ATP2B1 (Calcium-transporting ATPase) in Equus caballus

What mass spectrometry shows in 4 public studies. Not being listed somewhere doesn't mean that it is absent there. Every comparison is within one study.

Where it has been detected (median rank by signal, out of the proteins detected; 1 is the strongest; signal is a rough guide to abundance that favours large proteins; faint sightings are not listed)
articular cartilage — #660 of 3000 (1 study)
myofibroblasts — #1400 of 3200 (1 study)
deep digital flexor tendon — #1600 of 3900 (1 study)
superficial digital flexor tendon — #1800 of 4600 (1 study)
common digital extensor tendon — #1800 of 3800 (1 study)
right atrium — #2900 of 4800 (1 study)
right ventricle — #2900 of 4600 (1 study)
left ventricle — #2900 of 4500 (1 study)
left atrium — #2900 of 4500 (1 study)